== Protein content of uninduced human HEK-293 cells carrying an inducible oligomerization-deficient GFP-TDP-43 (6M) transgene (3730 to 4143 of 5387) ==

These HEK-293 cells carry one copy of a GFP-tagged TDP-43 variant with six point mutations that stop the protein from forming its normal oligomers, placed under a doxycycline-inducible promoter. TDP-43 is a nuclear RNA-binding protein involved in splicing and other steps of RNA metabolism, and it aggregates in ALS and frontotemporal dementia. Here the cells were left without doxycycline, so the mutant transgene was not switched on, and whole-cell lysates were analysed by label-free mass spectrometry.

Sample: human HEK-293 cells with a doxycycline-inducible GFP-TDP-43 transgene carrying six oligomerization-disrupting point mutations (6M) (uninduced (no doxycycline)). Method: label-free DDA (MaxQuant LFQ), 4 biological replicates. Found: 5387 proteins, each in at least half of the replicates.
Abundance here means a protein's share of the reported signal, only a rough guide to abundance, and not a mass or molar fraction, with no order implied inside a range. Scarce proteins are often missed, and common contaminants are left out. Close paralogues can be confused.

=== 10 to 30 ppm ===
AAK1; ABCC1; ABCF3; ABL2; ACBD6; ACSF2; ACTR5; ADGRL2; AFG2B; AGPAT3; AGTRAP; AKAP13; ALG1; ALG13; ALG8; ANO6; AP1S2.
APBB1; APLP2; APOL2; ARFGEF1; ARHGAP22; ARHGAP35; ARHGEF18; ARID1B; ARL15; ARPIN; ARRB2; ASF1A; ATG13; ATG16L1; ATG9A; ATP2B4; ATXN3.
B3GAT3; B3GLCT; B4GAT1; BAG1; BCAP29; BCAT2; BCKDK; BLOC1S1; BMI1; BPHL; BRCA1; BRPF1; BUB1; BUD13; C2orf49; C8orf33; CAAP1.
CACTIN; CAND2; CASP2; CBLL1; CBX2; CC2D1B; CCDC25; CCDC51; CCDC88A; CCNB2; CCP110; CCS; CD320; CD46; CD99; CDC23; CDC42EP1.
CDC7; CDIPT; CENPC; CENPK; CENPU; CEP135; CEP170B; CEP250; CEP97; CFDP1; CHCHD6; CHD7; CHEK2; CHMP7; CHUK; CLGN; CLK1/CLK4.
CNNM3; CNOT4; CNTN1; COA1; COG1; COG3; COG5; COL6A1; COMMD10; COMMD2; COMMD4; COQ3; COQ6; COX15; CTSA; DCAKD; DDX11L8/DDX12P.
DDX55; DENND10/DENND10P1; DIAPH3; DLG3; DNAJC13; DNAJC6; DPH1; DTNA/DTNB; DUS1L; ECT2; EFHD1; EFNB1; EHBP1; EHMT2; EIPR1; EML1; ENDOG.
ENPEP; EPDR1; ERCC3; ERMP1; ETHE1; EXD2; EXOC2; EXOG; FADD; FARP2; FBXO7; FCHO2; FOXRED1; FTSJ1; GAN; GATC; GCC1.
GFUS; GGA3; GLE1; GMNN; GNPAT; GOLGA7; GPATCH1; GPRIN1; GTPBP3; GTSE1; GUSB; HAUS5; HAUS7; HAUS8; HDAC3; HDHD3; HEATR5B.
HERC4; HERC5; HINT3; HMCES; HMG20A; HMGA2; HSD17B7; IBTK; IFT22; IFT81; INPP1; INPP5F; INTS1; ITGA5; IVNS1ABP; JAGN1; KATNA1.
KCTD3; KDM5C; KIF15; KIF18B; KIF3B; KLHL15; L2HGDH; LIMS1; LIN28B; LRCH2; LRCH3; LRRFIP2; LSG1; MAEA; MAGT1; MALSU1; MAP2K7.
MAPK9; MARCHF5; MARK2; MAX; MCM3AP; MEAK7; MED15; MED20; MED23; MED24; MFN1; MGAT2; MLF2; MOB4; MPZL1; MRPL22; MRPL34.
MRPL40; MRPL51; MTIF2; MTIF3; MTMR1; MTMR12; MVD; MXRA7; NAGA; NCOA6; NCS1; NDUFS5; NEDD4L; NEK7; NEMP1; NEXN; NF2.
NFKB1; NFKB2; NIBAN1; NKTR; NOA1; NOL12; NR2C1; NR2F2/NR2F1; NRP1; NSD1; NSL1; NSMCE1; NSMCE3; NSUN4; NTHL1; NUBPL; NUDT16L1.
NUFIP1; NUP42; ODR4; OXSM; P3H4; PALD1; PALM2AKAP2; PARD6B; PARP2; PCK2; PDCD10; PDCL; PDLIM3; PDRG1; PDZD8; PHKA1; PIAS2.
PIK3C2A; PIP5K1A; PISD; PLCB3; PMS1; POLR2L; POLR3D; POMK; PPP2R5A; PPP2R5C; PPP3CB; PPP3R1; PPP6R2; PRMT7; PRPF39; PRPS2; PRUNE1.
PSMC3IP; PSME3IP1; PSME4; PSTPIP2; PTBP3; PTCD1; PVR; QRSL1; QTRT1; RAB12; RAB31; RAB4A; RABGAP1L; RAD51AP1; RAD51C; RALA; RAMAC.
RAP1A; RASA1; RBIS; RBM33; RBM4B; RBP1; RBPJ; RFTN1; RIOX2; RNF181; RNF213; RNF220; RNF25; RNPC3; RPAP1; RPF1; RPL26L1.
RPP25L; RPP30; RPS6KA1; RPS6KB1; RSL24D1; RWDD1; SDR39U1; SEC61G; SEH1L; SENP3; SETD1A; SETX; SH2D4A; SHCBP1; SIL1; SIN3B; SLBP.
SLC30A1; SLC30A9; SLC4A2; SLC5A6; SLX9; SMG7; SMYD2; SNRNP27; SNX17; SOS1; SPAG7; SPG21; SPOUT1; SPPL2A; SRA1; SRC; STAT5B/STAT5A.
STK24; STXBP2; STXBP4; SURF4; TAF4; TAF9B; TAMM41; TARBP1; TARBP2; TBC1D23; TBC1D24; TBC1D5; TDRKH; TFDP1; THADA; TIA1; TIMM17B.
TIMM21; TK1; TMEM33; TMEM97; TNIP1; TOR1B; TPM1; TPMT; TPRKB; TRAF2; TRAPPC4; TRIM26; TRIM56; TRIR; TSC2; TSPAN6; TSSC4.
UBE2R2; UBQLN4; UFSP2; UIMC1; USF1; USP22; USP28; VCPIP1; VPS13A; VPS26C; VPS33B; VPS35L; VPS37B; VTI1B; WASH3P/WASH2P/WASHC1; WASHC3; WASHC5.
WDR45B; YEATS4; ZCCHC3; ZCCHC9; ZNF330; ZNF593; ZNF609; ZNF644; ZNF687; ZNF787; ZNHIT2; ZYG11B.

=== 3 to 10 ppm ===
ABI2; CCDC137; CDCA3; CDK5RAP2; ELP2; MAP2K6; MAPK13; MED21; PPOX; RAD23A; SMIM20.